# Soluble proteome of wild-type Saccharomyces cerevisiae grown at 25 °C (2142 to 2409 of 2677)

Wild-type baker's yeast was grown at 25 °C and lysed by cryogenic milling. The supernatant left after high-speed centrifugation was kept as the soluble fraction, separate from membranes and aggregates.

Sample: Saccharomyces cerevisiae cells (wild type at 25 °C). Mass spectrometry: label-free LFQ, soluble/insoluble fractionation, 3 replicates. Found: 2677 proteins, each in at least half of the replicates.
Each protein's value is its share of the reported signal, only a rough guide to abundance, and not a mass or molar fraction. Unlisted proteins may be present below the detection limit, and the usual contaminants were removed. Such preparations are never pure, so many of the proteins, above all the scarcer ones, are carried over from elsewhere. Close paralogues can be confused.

rank,gene,accession,description,abundance (ppm),seen in,annotated in
2142,OSH6,Q02201,Oxysterol-binding protein homolog 6,6.9,2/3,cytoplasm and cell membrane
2143,MRC1,P25588,Mediator of replication checkpoint protein 1,6.9,3/3,nucleus
2144,TRM12,Q04235,tRNA wybutosine-synthesizing protein 2,6.9,3/3,cytoplasm
2145,TAF3,Q12297,Transcription initiation factor TFIID subunit 3,6.9,3/3,nucleus
2146,ENT4,Q07872,Epsin-4,6.9,3/3,
2147,KTR1,P27810,"Alpha-1,2 mannosyltransferase KTR1",6.9,3/3,Golgi
2148,DUS4,Q06063,tRNA-dihydrouridine(20a/20b) synthase [NAD(P)+],6.9,3/3,
2149,NRP1,P32770,Putative RNA-binding protein involved in heterochromatin assembly,6.8,2/3,chromosome and nucleus
2150,MTF2,P10849,Mitochondrial translation factor 2,6.8,3/3,mitochondrion
2151,MOD5,P07884,tRNA dimethylallyltransferase,6.8,3/3,cytoplasm and mitochondrion
2152,CLA4,P48562,Serine/threonine-protein kinase CLA4,6.8,3/3,
2153,SNX3,Q08826,Sorting nexin-3,6.8,3/3,cytoplasm and Golgi
2154,YDR109C,Q04585,D-ribulokinase YDR109C,6.8,3/3,
2155,UTP30,P36144,Ribosome biogenesis protein UTP30,6.8,3/3,nucleus and nucleolus
2156,TAF4,P50105,Transcription initiation factor TFIID subunit 4,6.7,3/3,nucleus
2157,EFR3,Q03653,Protein EFR3,6.7,3/3,
2158,NNR1,P40165,NAD(P)H-hydrate epimerase,6.7,2/3,cytoplasm and mitochondrion
2159,SST2,P11972,Protein SST2,6.7,3/3,
2160,GTS1,P40956,Protein GTS1,6.7,3/3,nucleus
2161,BER1,Q06688,SRR1-like protein BER1,6.7,3/3,cytoplasm and cytoskeleton
2162,JJJ3,P47138,Diphthamide biosynthesis protein 4,6.7,3/3,cytoplasm and nucleus
2163,MIG1,P27705,Regulatory protein MIG1,6.7,3/3,nucleus
2164,PDS1,P40316,Securin,6.7,2/3,cytoplasm and nucleus
2165,PSG1,P36081,PMA1 stabilization in the Golgi protein 1,6.7,3/3,Golgi and cytoplasmic vesicle
2166,MRP51,Q02950,Small ribosomal subunit protein bS1m,6.7,3/3,mitochondrion
2167,CPR2,P23285,Peptidyl-prolyl cis-trans isomerase B,6.7,3/3,secreted
2168,VPS64,Q03944,Vacuolar protein sorting-associated protein 64,6.7,2/3,endoplasmic reticulum
2169,SPT3,P06844,SAGA complex subunit SPT3,6.7,3/3,nucleus and cytoplasm
2170,GRX6,Q12438,Monothiol glutaredoxin-6,6.6,3/3,vacuole
2171,GEM1,P39722,Mitochondrial Rho GTPase 1,6.6,2/3,mitochondrion
2172,HDA2,Q06629,HDA1 complex subunit 2,6.6,3/3,nucleus
2173,RSA1,Q08932,Ribosome assembly 1 protein,6.6,3/3,nucleus
2174,FMC1,P40491,"ATP synthase assembly factor FMC1, mitochondrial",6.6,3/3,mitochondrion
2175,HBN1,Q96VH4,Putative nitroreductase HBN1,6.6,3/3,cytoplasm and nucleus
2176,HIF1,Q12373,HAT1-interacting factor 1,6.6,3/3,nucleus
2177,TSC10,P38342,3-ketodihydrosphingosine reductase TSC10,6.6,2/3,endoplasmic reticulum
2178,CDC24,P11433,Cell division control protein 24,6.5,3/3,
2179,YPK2,P18961,Serine/threonine-protein kinase YPK2/YKR2,6.5,3/3,cytoplasm
2180,MED11,Q99278,Mediator of RNA polymerase II transcription subunit 11,6.5,3/3,nucleus
2181,RAD53,P22216,Serine/threonine-protein kinase RAD53,6.4,3/3,nucleus
2182,MRM1,P25270,"rRNA methyltransferase 1, mitochondrial",6.4,3/3,mitochondrion
2183,POP5,P28005,Ribonuclease P/MRP protein subunit POP5,6.4,3/3,cytoplasm and nucleus
2184,BNA2,P47125,"Indoleamine 2,3-dioxygenase",6.4,2/3,
2185,ERG26,P53199,"Sterol-4-alpha-carboxylate 3-dehydrogenase ERG26, decarboxylating",6.4,3/3,endoplasmic reticulum
2186,AIM46,P38885,"Altered inheritance of mitochondria protein 46, mitochondrial",6.4,3/3,mitochondrion
2187,FET5,P43561,Iron transport multicopper oxidase FET5,6.3,3/3,cell membrane
2188,SCW11,P53189,Probable family 17 glucosidase SCW11,6.3,3/3,secreted and cell wall
2189,YDR239C,Q03780,Uncharacterized protein YDR239C,6.3,3/3,cytoplasm
2190,CMR1,Q12510,DNA damage-binding protein CMR1,6.3,3/3,cytoplasm and nucleus
2191,FMP46,P36141,"Putative redox protein FMP46, mitochondrial",6.3,3/3,mitochondrion
2192,SGT1,Q08446,Protein SGT1,6.3,3/3,
2193,SDS24,P38314,Protein SDS24,6.3,3/3,cytoplasm
2194,YNR065C,P53751,Uncharacterized membrane glycoprotein YNR065C,6.3,2/3,membrane
2195,MTR2,P34232,mRNA transport regulator MTR2,6.3,3/3,nucleus
2196,CTF4,Q01454,DNA polymerase alpha-binding protein,6.3,3/3,nucleus
2197,YAE1,P47118,Protein YAE1,6.3,2/3,cytoplasm and nucleus
2198,CYR1,P08678,Adenylate cyclase,6.2,3/3,
2199,SHG1,P38337,COMPASS component SHG1,6.2,3/3,nucleus
2200,CDC9,P04819,DNA ligase 1,6.2,3/3,mitochondrion and nucleus
2201,TAH18,Q12181,NADPH-dependent diflavin oxidoreductase 1,6.2,3/3,cytoplasm and mitochondrion
2202,GID8,P40208,GID complex subunit 8,6.2,3/3,nucleus and cytoplasm
2203,LEC1,Q06839,PX domain-containing protein LEC1,6.2,3/3,endoplasmic reticulum and lipid droplet
2204,LOT6,Q07923,NAD(P)H-dependent FMN reductase LOT6,6.2,3/3,cytoplasm and nucleus
2205,NDC80,P40460,Kinetochore protein NDC80,6.2,3/3,nucleus and chromosome
2206,RKM2,Q03942,Ribosomal lysine N-methyltransferase 2,6.2,3/3,
2207,FLC2,P39719,Flavin carrier protein 2,6.2,2/3,endoplasmic reticulum
2208,CTR86,P25355,Ataxin-10 homolog,6.2,3/3,cytoplasm
2209,VID22,Q05934,Vacuolar import and degradation protein 22,6.2,3/3,cell membrane and nucleus
2210,KCS1,Q12494,Inositol hexakisphosphate kinase 1,6.1,3/3,cytoplasm
2211,NOC4,Q06512,Nucleolar complex protein 4,6.1,2/3,nucleus and nucleolus
2212,ECM38,Q05902,Glutathione hydrolase proenzyme,6.1,3/3,vacuole
2213,ATP12,P22135,"Protein ATP12, mitochondrial",6.1,3/3,mitochondrion
2214,HSL7,P38274,Protein arginine N-methyltransferase HSL7,6.1,3/3,bud neck
2215,AIM3,P38266,Altered inheritance of mitochondria protein 3,6.1,3/3,membrane raft
2216,SWH1,P35845,Oxysterol-binding protein homolog 1,6.1,3/3,Golgi and nucleus
2217,HPA3,P39979,D-amino-acid N-acetyltransferase HPA3,6.1,3/3,cytoplasm and nucleus
2218,ORC6,P38826,Origin recognition complex subunit 6,6.1,3/3,nucleus
2219,YRO2,P38079,Protein YRO2,6.1,2/3,membrane
2220,MKK2,P32491,MAP kinase kinase MKK2/SSP33,6.1,2/3,
2221,COG3,P40094,Conserved oligomeric Golgi complex subunit 3,6.1,2/3,Golgi
2222,YAP1,P19880,AP-1-like transcription factor YAP1,6,3/3,nucleus and cytoplasm
2223,YTA6,P40328,Probable 26S proteasome subunit YTA6,6,2/3,
2224,SNU114,P36048,Pre-mRNA-splicing factor SNU114,6,3/3,nucleus
2225,GAT1,P43574,Transcriptional regulatory protein GAT1,6,3/3,nucleus
2226,LUC7,Q07508,Protein LUC7,6,3/3,nucleus
2227,TOD6,P34219,Transcriptional regulatory protein TOD6,6,3/3,cytoplasm and nucleus
2228,MED8,P38304,Mediator of RNA polymerase II transcription subunit 8,6,3/3,nucleus
2229,YDR262W,Q12331,FAS1 domain-containing protein YDR262W,6,3/3,vacuole
2230,DPB2,P24482,DNA polymerase epsilon subunit B,6,3/3,cytoplasm and nucleus
2231,FAL1,Q12099,ATP-dependent RNA helicase FAL1,6,3/3,nucleus and nucleolus
2232,GAL11,P19659,Mediator of RNA polymerase II transcription subunit 15,6,3/3,nucleus
2233,TCB1,Q12466,Tricalbin-1,6,2/3,cell membrane and endoplasmic reticulum
2234,PXR1,P53335,Protein PXR1,5.9,3/3,nucleus and nucleolus
2235,RTT107,P38850,Regulator of Ty1 transposition protein 107,5.9,2/3,nucleus
2236,CEX1,Q12453,Cytoplasmic export protein 1,5.9,3/3,cytoplasm
2237,IST1,P53843,Vacuolar protein sorting-associated protein IST1,5.8,3/3,cytoplasm and endosome
2238,ROD1,Q02805,Protein ROD1,5.8,3/3,membrane
2239,BCS1,P32839,Mitochondrial chaperone BCS1,5.8,2/3,mitochondrion
2240,NRK1,P53915,Nicotinamide riboside kinase,5.8,3/3,
2241,RAS1,P01119,Ras-like protein 1,5.8,3/3,cell membrane
2242,MRP49,P32388,Large ribosomal subunit protein mL61,5.8,3/3,mitochondrion
2243,COG7,P53195,Conserved oligomeric Golgi complex subunit 7,5.8,3/3,Golgi
2244,BMT6,Q12291,25S rRNA (uridine(2843)-N(3))-methyltransferase,5.8,3/3,cytoplasm and nucleus
2245,BOI1,P38041,BEM1-interacting protein 1,5.8,3/3,bud and bud neck
2246,MHR1,Q06630,Large ribosomal subunit protein mL67,5.8,3/3,nucleus and mitochondrion
2247,DIA1,P54005,Protein DIA1,5.7,3/3,cytoplasm
2248,RIM20,Q12033,pH-response regulator protein palA/RIM20,5.7,3/3,cytoplasm and nucleus
2249,GPA1,P08539,Guanine nucleotide-binding protein alpha-1 subunit,5.7,3/3,cell membrane and endosome membrane
2250,TFB6,Q08816,General transcription and DNA repair factor IIH subunit TFB6,5.7,3/3,cytoplasm and nucleus
2251,AIR1,P40507,Protein AIR1,5.7,3/3,cytoplasm and nucleus
2252,MIT1,P40002,Transcriptional regulator MIT1,5.7,3/3,cytoplasm and nucleus
2253,ARG82,P07250,Inositol polyphosphate multikinase,5.7,3/3,nucleus
2254,BIO2,P32451,"Biotin synthase, mitochondrial",5.7,3/3,mitochondrion
2255,MRPL50,P53724,Large ribosomal subunit protein bL9m,5.7,3/3,mitochondrion
2256,SET5,P38890,Histone-lysine N-methyltransferase SET5,5.7,3/3,nucleus and chromosome
2257,CSM1,P25651,Monopolin complex subunit CSM1,5.6,3/3,nucleus and nucleolus
2258,MED2,Q12124,Mediator of RNA polymerase II transcription subunit 2,5.6,3/3,nucleus
2259,GAL83/SIP2,Q04739,SNF1 protein kinase subunit beta-3,5.6,3/3,cytoplasm and nucleus
2260,MSN4,P33749,Zinc finger protein MSN4,5.6,3/3,cytoplasm and nucleus
2261,YMR130W,Q04223,Uncharacterized protein YMR130W,5.5,2/3,
2262,PIR1,Q03178,Cell wall mannoprotein PIR1,5.5,3/3,secreted and cell wall
2263,PHO81,P17442,Phosphate system positive regulatory protein PHO81,5.5,3/3,cytoplasm and nucleus
2264,MRPL16,P38064,Large ribosomal subunit protein uL16m,5.5,3/3,mitochondrion
2265,RSC30,P38781,Chromatin structure-remodeling complex protein RSC30,5.4,3/3,nucleus
2266,PRY3,P47033,Cell wall protein PRY3,5.4,3/3,secreted and cell wall
2267,TRR2,P38816,"Thioredoxin reductase 2, mitochondrial",5.4,3/3,mitochondrion
2268,DAD3,P69850,DASH complex subunit DAD3,5.4,3/3,nucleus and cytoplasm
2269,SGF73,P53165,SAGA complex subunit SGF73,5.4,2/3,nucleus and cytoplasm
2270,BIM1,P40013,Protein BIM1,5.4,3/3,cytoplasm and cytoskeleton
2271,KIC1,P38692,Serine/threonine-protein kinase KIC1,5.4,3/3,
2272,KIN28,P06242,Serine/threonine-protein kinase KIN28,5.3,3/3,nucleus
2273,UBP12,P39538,Ubiquitin carboxyl-terminal hydrolase 12,5.3,3/3,
2274,PRP42,Q03776,U1 small nuclear ribonucleoprotein component PRP42,5.3,3/3,nucleus
2275,HEF3,P53978,Elongation factor 3B,5.3,3/3,cytoplasm
2276,AIM41,Q12032,"Altered inheritance of mitochondria protein 41, mitochondrial",5.2,3/3,mitochondrion
2277,MTF1,P14908,Mitochondrial transcription factor 1,5.2,3/3,mitochondrion
2278,RPL22B,P56628,Large ribosomal subunit protein eL22B,5.2,3/3,cytoplasm
2279,CBP2,P03874,Cytochrome B pre-mRNA-processing protein 2,5.2,3/3,mitochondrion
2280,RCN1,P36054,Calcipressin-like protein,5.2,3/3,
2281,SME1,Q12330,Small nuclear ribonucleoprotein E,5.2,3/3,cytoplasm and nucleus
2282,INN1,P53901,Ingression protein 1,5.2,3/3,bud neck
2283,PPM2,Q08282,tRNA wybutosine-synthesizing protein 4,5.2,3/3,cytoplasm and mitochondrion
2284,UTR2,P32623,Congo red hypersensitive protein 2,5.2,3/3,secreted and cell wall
2285,DOS2,P54858,Protein DOS2,5.2,3/3,
2286,BUD32,P53323,EKC/KEOPS complex subunit BUD32,5.2,3/3,cytoplasm and nucleus
2287,MRPL22,P53881,Large ribosomal subunit protein uL22m,5.2,2/3,mitochondrion
2288,NMD2,P38798,Nonsense-mediated mRNA decay protein 2,5.1,3/3,cytoplasm
2289,BDP1,P46678,Transcription factor TFIIIB component B'',5.1,3/3,nucleus
2290,NNF2,P53253,Protein NNF2,5.1,3/3,endoplasmic reticulum
2291,ITC1,P53125,Imitation switch two complex protein 1,5.1,3/3,nucleus
2292,TIP41,Q12199,Type 2A phosphatase activator TIP41,5.1,3/3,cytoplasm and nucleus
2293,POC4,Q12245,Proteasome chaperone 4,5.1,3/3,cytoplasm
2294,SNF12,P53628,Transcription regulatory protein SNF12,5.1,3/3,nucleus
2295,BUD22,Q04347,Bud site selection protein 22,5.1,3/3,nucleus
2296,VSB1,P53273,Vacuolar basic amino acid transporter VSB1,5.1,2/3,vacuole
2297,VPS24,P36095,Vacuolar protein-sorting-associated protein 24,5.1,3/3,endosome membrane and endomembrane system
2298,YLR407W,Q06070,Uncharacterized protein YLR407W,5.1,3/3,cytoplasm and cell cortex
2299,VTS1,Q08831,RNA-binding protein VTS1,5,3/3,cytoplasm and cytosol
2300,UTR1,P21373,NAD(+) kinase,5,3/3,
2301,TIP20,P33891,Protein transport protein TIP20,5,3/3,endoplasmic reticulum
2302,RGD2,P43556,Rho-GTPase-activating protein RGD2,5,3/3,
2303,RML2,P32611,Large ribosomal subunit protein uL2m,5,3/3,mitochondrion
2304,SIN4,P32259,Mediator of RNA polymerase II transcription subunit 16,5,3/3,nucleus
2305,KEX1,P09620,Pheromone-processing carboxypeptidase KEX1,5,3/3,Golgi
2306,GIS4,Q04233,Protein GIS4,5,2/3,cytoplasm
2307,DAP2,P18962,Dipeptidyl aminopeptidase B,5,3/3,vacuole
2308,LST8,P41318,Target of rapamycin complex subunit LST8,5,3/3,cell membrane and vacuole
2309,DNF2,Q12675,Phospholipid-transporting ATPase DNF2,5,3/3,cell membrane
2310,VPS51,P36116,Vacuolar protein sorting-associated protein 51,5,3/3,Golgi and endosome membrane
2311,PSY2,P40164,Serine/threonine-protein phosphatase 4 regulatory subunit 3,5,2/3,nucleus
2312,ECM4,P36156,Glutathione S-transferase omega-like 2,4.9,3/3,cytoplasm
2313,SRY1,P36007,L-threo-3-hydroxyaspartate ammonia-lyase,4.9,3/3,
2314,KRE2,P27809,Glycolipid 2-alpha-mannosyltransferase,4.9,3/3,Golgi
2315,GNP1,P48813,High-affinity glutamine permease,4.9,2/3,mitochondrion
2316,MRPL49,P40858,Large ribosomal subunit protein bL21m,4.9,2/3,mitochondrion
2317,MRPL23,Q12487,Large ribosomal subunit protein uL13m,4.9,2/3,mitochondrion
2318,RBA50,Q04418,RNA polymerase II-associated protein RBA50,4.9,3/3,cytoplasm
2319,YSH1,Q06224,Endoribonuclease YSH1,4.9,3/3,nucleus
2320,STU1,P38198,Protein STU1,4.9,2/3,nucleus and cytoplasm
2321,MET5,P47169,Sulfite reductase [NADPH] subunit beta,4.9,3/3,cytoplasm
2322,YOS9,Q99220,Protein OS-9 homolog,4.8,3/3,endoplasmic reticulum
2323,MRPS8,Q03799,Small ribosomal subunit protein uS8m,4.8,3/3,mitochondrion
2324,DOT6,P40059,Transcriptional regulatory protein DOT6,4.8,3/3,nucleus
2325,RKR1,Q04781,E3 ubiquitin-protein ligase listerin,4.8,3/3,nucleus and cytoplasm
2326,PGD1,P40356,Mediator of RNA polymerase II transcription subunit 3,4.8,3/3,nucleus
2327,ISA2,Q12425,Iron-sulfur assembly protein 2,4.8,3/3,mitochondrion
2328,DCD1,P06773,Deoxycytidylate deaminase,4.8,2/3,
2329,YML096W,Q04489,Asparagine synthetase domain-containing protein YML096W,4.8,3/3,cytoplasm
2330,PET191,Q02772,Mitochondrial protein PET191,4.7,3/3,mitochondrion
2331,MNN11,P46985,"Probable alpha-1,6-mannosyltransferase MNN11",4.7,3/3,Golgi
2332,ELP4,Q02884,Elongator complex protein 4,4.7,3/3,cytoplasm and nucleus
2333,FOL1,P53848,Folic acid synthesis protein FOL1,4.7,3/3,mitochondrion
2334,DCG1,P32460,Protein DCG1,4.7,3/3,
2335,RQT4,P36119,RQC trigger complex subunit RQT4,4.6,3/3,cytoplasm and cytosol
2336,PEP8,P40335,Carboxypeptidase Y-deficient protein 8,4.6,3/3,
2337,MRX12,P47084,MIOREX complex component 12,4.6,3/3,mitochondrion
2338,RUB1,Q03919,NEDD8-like protein RUB1,4.6,3/3,
2339,INM2,Q05533,Inositol monophosphatase 2,4.6,3/3,
2340,CFT1,Q06632,Protein CFT1,4.6,3/3,nucleus
2341,YCK1,P23291,Casein kinase I homolog 1,4.6,2/3,cell membrane and mitochondrion
2342,YGR122W,P53272,Uncharacterized protein YGR122W,4.6,3/3,
2343,ECM21,P38167,Protein ECM21,4.6,3/3,cytoplasm
2344,MNN2,P38069,"Alpha-1,2-mannosyltransferase MNN2",4.6,3/3,Golgi
2345,ARF3,P40994,ADP-ribosylation factor 3,4.6,3/3,Golgi
2346,CTO1,P25616,Cold tolerance protein 1,4.6,3/3,
2347,PRP4,P20053,U4/U6 small nuclear ribonucleoprotein PRP4,4.5,3/3,nucleus
2348,GPA2,P10823,Guanine nucleotide-binding protein alpha-2 subunit,4.5,3/3,cell membrane
2349,MUD1,P32605,U1 small nuclear ribonucleoprotein A,4.5,3/3,nucleus
2350,RTG3,P38165,Retrograde regulation protein 3,4.4,3/3,nucleus
2351,SKG3,Q06315,Protein SKG3,4.4,3/3,cytoplasm and bud neck
2352,DMA2,P53924,E3 ubiquitin-protein ligase DMA2,4.4,3/3,cytoplasm
2353,TFC1,P32367,Transcription factor tau 95 kDa subunit,4.4,3/3,nucleus
2354,COG2,P53271,Conserved oligomeric Golgi complex subunit 2,4.4,3/3,Golgi
2355,YBR062C,P38239,Uncharacterized RING finger protein YBR062C,4.4,3/3,
2356,ARA2,Q04212,D-arabinose 1-dehydrogenase,4.4,3/3,
2357,UPF3,P48412,Nonsense-mediated mRNA decay protein 3,4.4,3/3,nucleus
2358,CTK3,P46963,CTD kinase subunit gamma,4.4,3/3,nucleus and nucleolus
2359,GCR2,Q01722,Glycolytic genes transcriptional activator GCR2,4.3,3/3,nucleus
2360,MET13,P53128,Methylenetetrahydrofolate reductase 2,4.3,3/3,
2361,SLU7,Q02775,Pre-mRNA-splicing factor SLU7,4.3,3/3,nucleus
2362,ERG25,P53045,C-4 methylsterol oxidase ERG25,4.3,3/3,endoplasmic reticulum
2363,SLM1,P40485,"Phosphatidylinositol 4,5-bisphosphate-binding protein SLM1",4.3,2/3,cell membrane
2364,PRP38,Q00723,Pre-mRNA-splicing factor 38,4.3,3/3,nucleus
2365,GLG1,P36143,Glycogenin-1,4.3,2/3,cytoplasm and vacuole
2366,PDE1,P22434,"3',5'-cyclic-nucleotide phosphodiesterase 1",4.3,2/3,
2367,MPE1,P35728,Protein MPE1,4.3,3/3,nucleus
2368,HMG2,P12684,3-hydroxy-3-methylglutaryl-coenzyme A reductase 2,4.3,2/3,endoplasmic reticulum and nucleus
2369,TRI1,Q05024,Protein TRI1,4.3,3/3,cytoplasm and nucleus
2370,PKH3,Q03306,Serine/threonine-protein kinase PKH3,4.2,3/3,
2371,MSC3,Q05812,Meiotic sister-chromatid recombination protein 3,4.2,3/3,cell membrane
2372,LGE1,Q02796,Transcriptional regulatory protein LGE1,4.2,3/3,nucleus
2373,SWI1,P09547,SWI/SNF chromatin-remodeling complex subunit SWI1,4.2,3/3,nucleus
2374,SWC4,P53201,SWR1-complex protein 4,4.2,3/3,nucleus
2375,GYP6,P32806,GTPase-activating protein GYP6,4.2,3/3,cytoplasm
2376,ARL3,Q02804,ADP-ribosylation factor-like protein 3,4.1,2/3,Golgi
2377,MSS4,P38994,Phosphatidylinositol 4-phosphate 5-kinase MSS4,4.1,3/3,cell membrane
2378,RNY1,Q02933,Ribonuclease T2-like,4.1,3/3,vacuole and cytoplasm
2379,MSW1,P04803,"Tryptophan--tRNA ligase, mitochondrial",4.1,3/3,mitochondrion
2380,PAP2,P53632,Poly(A) RNA polymerase protein 2,4.1,3/3,nucleus
2381,NIT2,P47016,Deaminated glutathione amidase,4.1,3/3,cytoplasm and mitochondrion
2382,SNU66,Q12420,66 kDa U4/U6.U5 small nuclear ribonucleoprotein component,4.1,3/3,nucleus
2383,POP1,P41812,Ribonucleases P/MRP protein subunit POP1,4.1,2/3,cytoplasm and nucleus
2384,ADP1,P25371,Probable ATP-dependent permease,4.1,2/3,endoplasmic reticulum
2385,YBR225W,P38321,Uncharacterized protein YBR225W,4.1,3/3,
2386,CEM1,P39525,3-oxoacyl-[acyl-carrier-protein] synthase homolog,4.1,3/3,mitochondrion
2387,PHB1,P40961,Prohibitin-1,4.1,3/3,mitochondrion
2388,FMN1,Q03778,Riboflavin kinase,4,3/3,microsome and mitochondrion
2389,POL2,P21951,DNA polymerase epsilon catalytic subunit A,4,3/3,nucleus
2390,TY1B-PR2/TY1B-ML1/TY1B-DR5,P0C2J0,Transposon Ty1-PR2 Gag-Pol polyprotein,4,3/3,cytoplasm and nucleus
2391,MED1,Q12321,Mediator of RNA polymerase II transcription subunit 1,4,3/3,nucleus
2392,TIM12,P32830,Mitochondrial import inner membrane translocase subunit TIM12,4,3/3,mitochondrion
2393,LTO1,P53846,Protein LTO1,4,3/3,nucleus
2394,EMP47,P43555,Protein EMP47,4,3/3,Golgi and endoplasmic reticulum
2395,GCN5,Q03330,Histone acetyltransferase GCN5,4,3/3,nucleus and cytoplasm
2396,SSL2,Q00578,General transcription and DNA repair factor IIH helicase/translocase subunit XPB/SSL2,4,3/3,nucleus
2397,EFM2,P38347,Protein-lysine N-methyltransferase EFM2,4,3/3,cytoplasm
2398,DSS4,P32601,Protein DSS4,3.9,2/3,
2399,MRPL25,P23369,Large ribosomal subunit protein mL59,3.9,2/3,mitochondrion
2400,YAP3,P38749,AP-1-like transcription factor YAP3,3.9,3/3,cytoplasm and nucleus
2401,SQS1,P53866,Protein SQS1,3.9,3/3,cytoplasm and nucleus
2402,PTP1,P25044,Tyrosine-protein phosphatase 1,3.9,3/3,cytoplasm
2403,LAA2,P32788,Clathrin adapter accessory protein LAA2,3.9,3/3,cytoplasmic vesicle and clathrin-coated vesicle
2404,BTS1,Q12051,Geranylgeranyl pyrophosphate synthase BTS1,3.9,3/3,cytoplasm
2405,PCF11,P39081,Protein PCF11,3.9,3/3,nucleus
2406,RCM1,P53972,25S rRNA (cytosine(2278)-C(5))-methyltransferase,3.9,3/3,nucleus and nucleolus
2407,ACF4,P47129,Assembly-complementing factor 4,3.8,3/3,
2408,PEX14,P53112,Peroxisomal membrane protein PEX14,3.8,2/3,peroxisome
2409,RPL36A,P05745,Large ribosomal subunit protein eL36A,3.8,3/3,cytoplasm